# Dienelactone hydrolase domain-containing protein (CELE_D1022.4), Caenorhabditis elegans [Q18926]

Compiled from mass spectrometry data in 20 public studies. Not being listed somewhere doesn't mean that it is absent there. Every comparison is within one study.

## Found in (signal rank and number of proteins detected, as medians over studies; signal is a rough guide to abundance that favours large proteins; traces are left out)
dauer larva; no. 1100 of 3100 (1 study)
whole organism; no. 1400 of 4100 (6 studies, 1100 to 2200)
larva; no. 1300 of 3300 (1 study)
young adult; no. 1900 of 5200 (2 studies, 1800 to 2000)
whole body; no. 2000 of 5100 (5 studies, 590 to 2300)
whole animal; no. 2000 of 5000 (3 studies, 800 to 2500)

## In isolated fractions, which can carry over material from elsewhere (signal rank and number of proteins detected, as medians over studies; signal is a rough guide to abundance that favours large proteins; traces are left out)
whole-animal lysate, soluble fraction; no. 960 of 4000 (1 study)

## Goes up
adult day 5 vs adult day 1 — single whole adult Caenorhabditis elegans worms — 1.9-fold (n=11)
daf-2(e1370) vs wild type, both at day 15 of adulthood — whole adult C. elegans worms — 5.3-fold (n=4)

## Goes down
day 6 vs day 0, wild type — insoluble protein aggregates from Caenorhabditis elegans — 1.5-fold (n=3)
ufd-3 mutant vs wild type — whole Caenorhabditis elegans worms — 1.6-fold (n=3)
day 15 vs day 1 of adulthood, wild type — whole adult C. elegans worms — 5.1-fold (n=4)
adult day 12 vs adult day 2, both control RNAi — whole adult Caenorhabditis elegans worms fed E. coli HT115 — 1.9-fold (n=5)
200 µg/mL silica nanoparticles vs water mock control — whole 4-day-old adult Caenorhabditis elegans EG1285 unc-47p::GFP GABAergic reporter worms — 1.7-fold (n=6)